Title: PC 36:4;O

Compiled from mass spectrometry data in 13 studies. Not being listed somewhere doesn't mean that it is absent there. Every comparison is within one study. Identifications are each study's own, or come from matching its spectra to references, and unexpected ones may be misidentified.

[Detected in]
* blood plasma (Homo sapiens) — 3 studies
* blood plasma (Mus musculus) — 2 studies
* BT-549 cells (Homo sapiens) — 1 study
* MIA PaCa-2 cells (Homo sapiens) — 1 study
* TIG-3 cells (Homo sapiens) — 1 study
* HT-1080 cells (Homo sapiens) — 1 study
* lung airways (Mus musculus) — 1 study
* heart ventricle (Mus musculus) — 1 study
* cerebral cortex (Mus musculus) — 1 study
* CD4+ T cells (Mus musculus) — 1 study

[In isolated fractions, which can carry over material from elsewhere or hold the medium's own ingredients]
* kidney cortex, mitochondria (Rattus norvegicus) — 1 study

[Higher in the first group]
* eleostearic acid (25 µM, 8 h) vs vehicle, both with non-targeting siRNA [human BT-549 breast cancer cells]: 1.9-fold (n=3)
* ACSL1 siRNA vs non-targeting siRNA, both with vehicle [human BT-549 breast cancer cells]: 1.8-fold (n=3)

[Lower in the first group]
* alkylglycerol diet vs standard chow, in non-transgenic mice [blood plasma of 26-week-old female mice]: 1.5-fold (n=11)
* dilated cardiomyopathy vs non-transgenic, both on standard chow [ventricles of 26-week-old female mice]: 5-fold (n=8)